# RECK, Reversion-inducing cysteine-rich protein with Kazal motifs in Homo sapiens [O95980]

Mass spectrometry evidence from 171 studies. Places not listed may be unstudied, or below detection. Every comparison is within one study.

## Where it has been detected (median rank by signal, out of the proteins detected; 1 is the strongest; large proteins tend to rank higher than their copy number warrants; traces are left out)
- MRC-5 cells: rank 310 of 5900 (1 study)
- amniotic fluid: rank 220 of 1800 (1 study)
- HFFF2 cells: rank 440 of 6700 (1 study)
- MRC-5 cells (Homo sapiens with Simian adenovirus Y25 with Severe acute respiratory syndrome coronavirus 2): rank 430 of 5900 (1 study)
- Tig120 fibroblasts: rank 350 of 3500 (1 study)
- mesangial cells: rank 670 of 6800 (1 study)
- foreskin fibroblasts: rank 750 of 5100 (2 studies, 530 to 980)
- skin fibroblasts: rank 720 of 4400 (7 studies, 500 to 1900)
- fibroblasts (Homo sapiens with Human betaherpesvirus 5): rank 960 of 6900 (1 study)
- valve interstitial cells: rank 1100 of 7600 (1 study)
- breast: rank 1100 of 7300 (1 study)
- cerebrospinal fluid: rank 490 of 1200 (5 studies, 260 to 860)
- 3D bone model: rank 810 of 3300 (1 study)
- bone marrow mesenchymal stromal cells: rank 1100 of 4800 (2 studies, 740 to 1500)
- urine: rank 740 of 2100 (2 studies, 680 to 810)
- synovial fibroblasts: rank 1100 of 4100 (2 studies, 820 to 1300)
- aortic valve: rank 1200 of 3800 (1 study)
- fibroblasts (Homo sapiens with Murine respirovirus): rank 1700 of 7300 (1 study)
- fibroblasts: rank 1500 of 5700 (6 studies, 900 to 4000)
- iPSC-derived cardioids: rank 1400 of 4600 (1 study)
- BJ fibroblasts: rank 1000 of 2500 (1 study)
- dermal fibroblasts: rank 1700 of 5700 (9 studies, middle half 610 to 1900)
- synovial membrane: rank 1900 of 7000 (1 study)
- HFFF-TERT fibroblasts (Homo sapiens with Human betaherpesvirus 5): rank 2000 of 7000 (2 studies, 830 to 3200)
- ARPE-19 cells: rank 2200 of 8300 (1 study)
- skeletal muscle myotubes: rank 1500 of 3400 (2 studies, 1200 to 1700)
- mesenchymal stem cells: rank 2100 of 6900 (2 studies, 2000 to 2300)
- HFF-1 cells: rank 1900 of 5400 (3 studies, 1900 to 4600)
- meninges: rank 1500 of 3100 (1 study)
- dental pulp stem cells: rank 1800 of 4400 (1 study)
- brown adipocytes: rank 1500 of 3100 (1 study)
- cultured adipocytes: rank 2200 of 6000 (1 study)
- OCI-AML3 cells: rank 1900 of 4300 (1 study)
- HFFF-TERT fibroblasts (Homo sapiens with human cytomegalovirus): rank 2300 of 5800 (1 study)
- HFF-1 cells (Homo sapiens with Human betaherpesvirus 5): rank 2200 of 5100 (1 study)
- femoral artery: rank 1900 of 3600 (1 study)
- HFF-1 cells (Homo sapiens with Monkeypox virus): rank 1700 of 3000 (1 study)
- temporal artery: rank 2100 of 4200 (1 study)
- SGBS preadipocytes: rank 1700 of 2600 (1 study)
- myotubes: rank 2000 of 3700 (2 studies, 1500 to 2400)
- thoracic aorta: rank 2700 of 6800 (1 study)
- lung: rank 2500 of 5800 (3 studies, 2000 to 6300)
- midbrain organoids: rank 2700 of 6300 (1 study)
- colorectal tumor: rank 3400 of 10000 (1 study)
- occipital artery: rank 2200 of 4200 (1 study)
- HFFF-TERT fibroblasts (Homo sapiens with Vaccinia virus): rank 2900 of 6900 (2 studies, 2500 to 3300)
- lentoid bodies: rank 3300 of 8700 (1 study)
- cardiac fibroblasts: rank 2200 of 3900 (1 study)
- adipose-derived stem cells: rank 2000 of 3100 (1 study)
- skin: rank 2300 of 4200 (4 studies, 1600 to 2600)
- HFFF-TERT fibroblasts: rank 2900 of 6900 (2 studies, 2300 to 3500)
- HFFF2 cells (Homo sapiens with Human betaherpesvirus 5): rank 3000 of 6800 (1 study)
- pancreatic tumor: rank 3300 of 8200 (2 studies, 3100 to 3500)
- muscle-tendon tissue: rank 2000 of 3000 (1 study)
- iPSC-derived cardiomyocytes: rank 3100 of 6500 (1 study)
- hepatic stellate cells: rank 3100 of 6400 (1 study)
- liver metastasis: rank 3300 of 7000 (1 study)
- IMR-90 cells: rank 3500 of 7500 (1 study)
- astrocytes (Homo sapiens with Human immunodeficiency virus 1 with Severe acute respiratory syndrome coronavirus 2): rank 3100 of 5600 (1 study)
- right atrium: rank 3000 of 5200 (1 study)
- blood outgrowth endothelial cells: rank 3800 of 8300 (1 study)
- blood platelets: rank 2700 of 4100 (1 study)
- astrocytes (Homo sapiens with Severe acute respiratory syndrome coronavirus 2): rank 3200 of 5600 (1 study)
- skull: rank 3100 of 5100 (1 study)
- liver endothelial cells: rank 4000 of 8400 (1 study)
- left ventricle: rank 3500 of 6700 (2 studies, 2400 to 4700)
- astrocytes: rank 3300 of 5600 (1 study)
- colon: rank 3100 of 4800 (1 study)
- cardiac endothelial cells: rank 4100 of 8400 (1 study)
- carotid atherosclerotic plaque: rank 3000 of 4400 (1 study)
- 1BR3-hTERT cells: rank 4000 of 7400 (1 study)
- endothelial colony forming cells: rank 4400 of 8300 (1 study)
- BJ-5ta cells: rank 3900 of 6400 (1 study)
- liver: rank 4400 of 7500 (2 studies, 4100 to 4700)
- cholangiocytes: rank 4400 of 7500 (1 study)
- choroid plexus organoids: rank 4200 of 6300 (1 study)
- HUVEC: rank 4900 of 8500 (1 study)
- medulloblastoma: rank 4600 of 7200 (1 study)
- ovarian tumor: rank 5300 of 8900 (1 study)
- placenta barrier model: rank 4700 of 7000 (1 study)
- aortic endothelial cells: rank 5200 of 8600 (1 study)
- MDA-MB-231 cells: rank 5000 of 7900 (2 studies, 4200 to 5800)
- kidney endothelial cells: rank 5200 of 8500 (1 study)
- lung endothelial cells: rank 5200 of 8500 (1 study)
- Jurkat cells: rank 5100 of 7700 (1 study)
- head and neck squamous cell carcinoma tumor: rank 5700 of 9200 (1 study)
- kidney tubular epithelial cells: rank 5700 of 9200 (1 study)
- brain endothelial cells: rank 5600 of 8500 (1 study)
- NCI-H929 cells: rank 5700 of 8500 (1 study)
- embryonic stem cells: rank 5900 of 9000 (1 study)
- embryoid bodies: rank 6000 of 9000 (1 study)
- HEK293 cells: rank 7300 of 11000 (1 study)

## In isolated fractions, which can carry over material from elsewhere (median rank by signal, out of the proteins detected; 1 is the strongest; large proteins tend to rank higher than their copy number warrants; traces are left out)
- dermal fibroblasts, extracellular matrix: rank 110 of 1400 (1 study)
- HFFF-TERT fibroblasts, cell surface: rank 160 of 1900 (2 studies, 83 to 230)
- HF-TERT fibroblasts, cell surface (Homo sapiens with human cytomegalovirus): rank 200 of 1700 (1 study)
- REH cells, cell surface: rank 240 of 2300 (1 study)
- THP-1 cells, cell surface: rank 120 of 540 (1 study)
- plasma cells, cell surface: rank 330 of 3500 (1 study)
- SH-SY5Y cells, cell surface: rank 280 of 2300 (1 study)
- pancreatic stellate cells, cell surface: rank 280 of 1800 (1 study)
- foreskin fibroblasts, nucleus: rank 510 of 4500 (1 study)
- blood plasma, depleted of abundant proteins: rank 440 of 3000 (3 studies, 240 to 780)
- KG-1a cells, SMA-resistant membranes: rank 510 of 2700 (1 study)
- fibroblasts, mitochondria: rank 540 of 2300 (1 study)
- ASC52telo cells, extracellular vesicles: rank 700 of 3700 (1 study)
- RS4;11 cells, cell surface: rank 640 of 2400 (1 study)
- virions (Human betaherpesvirus 5 with Homo sapiens): rank 710 of 2800 (1 study)

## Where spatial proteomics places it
- plasma membrane: MRC-5 cells, fibroblasts, HFFF2 cells, SGBS adipocytes, SGBS preadipocytes, THP-1 cells, A549 cells

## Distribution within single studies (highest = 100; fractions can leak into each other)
- soft tissue cancer cell lines 100, pleura cancer cell lines 71, thyroid cancer cells 62, bone cancer cell lines 51, down to stomach cancer cell lines 9
- BT-549 cells 100, HCC1569 cells 59, HCC1937 cells 41, HCC1187 cells 39, down to MCF7 cells 12
- foreskin fibroblasts 100, embryoid bodies 10, induced pluripotent stem cells 10
- foreskin fibroblasts 100, embryoid bodies 35, embryonic stem cells 35
- foreskin fibroblasts 100, embryonic stem cells 24, embryoid bodies 24
- REH cells cell surface 100, RS4;11 cells cell surface 15, TOM-1 cells cell surface 1, EBV B lymphoblastoid cells cell surface 1, down to BEL-1 cells cell surface 1
- COG-LL-355h cells 100, 697 cells 66, ALL-PO cells 63, HPB-ALL cells 59, down to KOPN-8 cells 13
- foreskin fibroblasts 100
- fractions of trophectoderm stem cells: extracellular vesicles 100

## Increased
- 6 Gy irradiation (48 h) vs untreated, in PBRM1 knockout cells, in human 1BR3-hTERT immortalized fibroblasts: 1.9-fold (n=2)
- 3D culture vs 2D adherent culture, control shGFP cells, in human A673 Ewing sarcoma cells: 1.3-fold (n=3)
- osteogenic induction for 14 days vs growth medium (day 0), mock control cells, in human ASC/TERT1 adipose-derived mesenchymal stem cells carrying an empty vector: 1.6-fold (n=3)
- osteogenic induction for 14 days vs growth medium (day 0), control shRNA cells, in human ASC/TERT1 adipose-derived mesenchymal stem cells carrying a control shRNA vector: 2.6-fold (n=3)
- 4 months after COVID-19 vs acute phase, in serum from human adults depleted of abundant proteins: 1.5-fold (n=16)
- non-peripartum cardiomyopathy vs healthy donors, in left ventricular myocardium of adult women: 1.4-fold (n=4)
- chronic heat stress 39 °C for 4 days vs 37 °C, wild type, in human HEK293T cells: 2.5-fold (n=3)
- chronic heat stress 39 °C for 1 day vs 37 °C, Hsp90α knockout, in human HEK293T cells: 1.6-fold (n=3)
- chronic heat stress 39 °C for 4 days vs 37 °C, Hsp90α knockout, in human HEK293T cells: 3.2-fold (n=3)
- chronic heat stress 39 °C for 4 days vs 37 °C, Hsp90β knockout, in human HEK293T cells: 2.5-fold (n=3)
- replicative senescent vs proliferative, in NP-40-insoluble fraction of human IMR90 lung fibroblasts: 1.5-fold (n=4)
- replicative senescent vs proliferative, both ATP-supplemented, in NP-40-insoluble fraction of human IMR90 lung fibroblasts: 1.8-fold (n=4)
- Inflachromene (5 days) vs untreated, in proliferative early-passage human IMR90 lung fibroblasts: 1.7-fold (n=3)
- serum starvation (0.01% FBS, 1 day) vs complete medium, in proliferative early-passage human IMR90 lung fibroblasts: 2.2-fold (n=3)
- replicative senescence vs proliferative, in human IMR90 lung fibroblasts: 1.6-fold (n=4)
- FAM134A/B/C, TEX264 and CCPG1 quintuple knockout vs wild type, in day-12 induced neurons derived from human H9 embryonic stem cells: 4.1-fold (n=3)
- pro-fibrotic conditions (no bFGF, higher seeding density) vs control (bFGF), in decellularized extracellular matrix deposited by iPSC-derived cardiac fibroblasts: 3.9-fold (n=3)
- day 9 of differentiation vs day 0 iPSCs, in human Ff-I01 iPSCs differentiated into hepatocyte-like cells in 2D culture: 2.7-fold (n=3)
- day 11 of differentiation vs day 0 iPSCs, in human Ff-I01 iPSCs differentiated into hepatocyte-like cells in 2D culture: 2-fold (n=3)
- palbociclib (7 days) vs DMSO, in serum-containing medium, in human MDA-MB-231 breast cancer cells: 1.6-fold (n=2)
- palbociclib (7 days) vs DMSO, serum-free medium for the last 24 h, in human MDA-MB-231 breast cancer cells: 1.5-fold (n=3)
- wild-type FLI1 overexpression vs empty vector, in human MEG-01 megakaryoblastic cells: 1.8-fold (n=4)
- day 2 vs day 0 of adipogenic induction, no inhibitor, in human mesenchymal stem cells during induced adipogenic differentiation: 1.5-fold (n=3)
- TGFb1 (20 ng/ml, 5 h) vs untreated, both with control siRNA, in conditioned medium of immortalized Duchenne muscular dystrophy human myotubes: 3.3-fold (n=3)
- DOT1L inhibitor plus EZH2 inhibitor vs DMSO, in human OCI-Ly18 diffuse large B cell lymphoma cells: 1.9-fold (n=4)
- RMC-7977 (168 h) vs DMSO, in human PANC-1 pancreatic cancer cells: 1.9-fold (n=3)
- 5 uM brequinar (24 h) vs DMSO, in human PaTu-8988T pancreatic cancer cells: 1.4-fold (n=3)
- doxycycline-induced EWSR1-FLI1 knockdown vs untreated, in human RD-ES Ewing sarcoma cells with doxycycline-inducible EWSR1-FLI1 shRNA: 2.3-fold (n=3)
- heterozygous USP7 knockout vs wild type, differentiated, in human SH-SY5Y neuroblastoma cells: 2.9-fold (n=3)
- differentiated vs undifferentiated, wild type, in human SH-SY5Y neuroblastoma cells: quantified only in Diff WT (n=3)
- MVA infection (12 h) vs mock-infected (12 h), in PMA-differentiated human THP-1 macrophages: 1.5-fold (n=2)
- MVA infection with cytosine arabinoside (12 h) vs mock-infected (12 h), in PMA-differentiated human THP-1 macrophages: 1.4-fold (n=2)
- prostratin vs untreated, in human U937 promonocytic cells: 1.8-fold (n=3)
- aging vs control, in human WI-38 fibroblast cells: 3.4-fold

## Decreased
- triple-negative breast tumor vs matched adjacent non-tumor tissue, in surgically resected breast tissue from patients with triple-negative breast cancer: 3-fold (n=9)
- hypoxia (1% O2, 1 week) vs normoxia (21% O2), in human HEK293 wild-type cells: quantified only in Normoxia (n=3)
- HCMV infection (72 h) vs mock, in wild-type cells, in human HFF-1 foreskin fibroblasts: 2.7-fold (n=4)
- HCMV infection (72 h) vs mock, in ZAP knockout cells, in human HFF-1 foreskin fibroblasts: 2.8-fold (n=4)
- vaccinia virus infection (18 h) vs mock, in human HFFF-TERT fibroblasts, cell-surface glycoprotein enrichment: 1.4-fold (n=2)
- JC polyomavirus infection (day 14) vs mock infection, in small extracellular vesicles from the supernatant of human iPSC-derived astrocytes: 1.5-fold (n=4)
- lung tumor vs normal tumor-adjacent tissue, in lung tissue of non-small cell lung cancer patients: 2-fold (n=25)
- IGF1 supplementation vs none, day 3 of differentiation, in primary human myotubes differentiated in culture from skeletal muscle myoblasts in serum-free medium: 2.8-fold (n=4)
- IGF1 supplementation vs none, day 5 of differentiation, in primary human myotubes differentiated in culture from skeletal muscle myoblasts in serum-free medium: 4.9-fold (n=4)
- IGF1 supplementation vs none, day 8 of differentiation, in primary human myotubes differentiated in culture from skeletal muscle myoblasts in serum-free medium: 7.8-fold (n=4)
- IGF1 supplementation vs none, day 9 of differentiation, in primary human myotubes differentiated in culture from skeletal muscle myoblasts in serum-free medium: 3.6-fold (n=4); this study has 3 more such comparisons
- 12 h after enzymatic dissociation vs undissociated monolayer, in human induced pluripotent stem cell-derived retinal pigment epithelium monolayers: 2-fold (n=3)
- 48 h after enzymatic dissociation vs undissociated monolayer, in human induced pluripotent stem cell-derived retinal pigment epithelium monolayers: 1.5-fold (n=3)
- 10 µM TBBPS vs DMSO (4 days), in in vitro differentiated human SGBS adipocytes: 1.8-fold (n=4)
- rosiglitazone vs DMSO (8 days), in in vitro differentiated human SGBS adipocytes: 1.6-fold (n=3)
- 10 µM TBBPS vs DMSO (8 days), in in vitro differentiated human SGBS adipocytes: 1.9-fold (n=4)
- 10 µM TCBPS vs DMSO (8 days), in in vitro differentiated human SGBS adipocytes: 1.6-fold (n=4)
- temozolomide for 6 days vs untreated, in human U251 glioblastoma cells under continuous temozolomide treatment: 1.9-fold (n=5)
- recipients 4 weeks after transplantation vs donors before transplantation, in urine of people in living kidney transplantation: 2.9-fold (n=23)
- recipients 1 year after transplantation vs donors before transplantation, in urine of people in living kidney transplantation: 3.4-fold (n=4)

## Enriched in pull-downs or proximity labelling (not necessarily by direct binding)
- anti-PD-L1 proximity biotinylation pull-down vs IgG1 isotype control, in streptavidin pull-downs of surface proximity-biotinylated proteins from human BLM melanoma cells: 2.9-fold (n=3)
- extracellular vesicles vs conditioned medium, in extracellular vesicles from primary human dermal fibroblasts cultured in serum-free medium vs conditioned medium of primary human dermal fibroblasts cultured in serum-free medium: 6.9-fold (n=3)

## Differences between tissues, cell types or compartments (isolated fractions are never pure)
- embryonal carcinoma cells vs foreskin fibroblasts, in Homo sapiens: quantified only in Fibroblasts (n=3)
- extracellular vesicles vs neat plasma, in Homo sapiens blood plasma: 4.3-fold lower (n=2, technical repeats)
- P1 subpopulation vs unfractionated bulk sEVs, in Homo sapiens cardiac progenitor cells extracellular vesicles: 4.8-fold higher (n=4)
- P1 vs P2 subpopulation, in small extracellular vesicles from human cardiac progenitor cell cultures, SEC-separated: 2.5-fold higher (n=4)
- membrane/organelle fraction vs cytosol, resting cells, in Homo sapiens CD4+ T cells: 3.1-fold higher (n=3)
- isolated cerebral vessels vs bulk cortical tissue, in cortical brain tissue of healthy adult humans: 9.9-fold higher (n=4)
- cultured fibroblasts vs cultured keratinocytes, in Homo sapiens: quantified only in fibroblasts (n=5)
- embryonic stem cells vs foreskin fibroblasts, in Homo sapiens: quantified only in Fibroblasts (n=3)
- fibroblasts vs iPSCs, in Homo sapiens: 8.9-fold higher (n=3)
- foreskin fibroblasts vs H9 embryonic stem cells, in Homo sapiens: 2.8-fold higher (n=3)
- foreskin fibroblasts vs HS980 embryonic stem cells, in Homo sapiens: 4-fold higher (n=3)
- nuclear vs cytoplasmic fraction, mock-infected, in Homo sapiens foreskin fibroblasts: 16-fold higher (n=3)
- 100,000 g pellet vs 10,000 g pellet, in extracellular vesicles from conditioned medium of human Jurkat cells: 2.9-fold higher (n=3)
- RS4;11 B-ALL cells vs EBV B lymphoblastoid cells, in Homo sapiens cell surface: 30-fold higher (n=3)
- fibroblast-like synoviocytes vs mesenchymal stromal cells, in Homo sapiens: 2.5-fold higher (n=5)
- extracellular vesicles vs whole cell lysate, in Homo sapiens trophectoderm stem cells: quantified only in EVs (n=6)

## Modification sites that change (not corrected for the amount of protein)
- S620 phosphorylation (O95980): 10% serum (10 min) vs untreated, in human cardiac myocytes (HCM) in culture: 17-fold lower (n=4)
- S620 phosphorylation (O95980): 2 µM rosiglitazone vs solvent control, in differentiated human SGBS adipocytes at day 12: 2.9-fold higher (n=4)
- S620 phosphorylation (O95980): differentiated adipocytes (solvent) vs preadipocytes, in differentiated human SGBS adipocytes at day 12 vs human SGBS preadipocytes: 18-fold lower (n=4)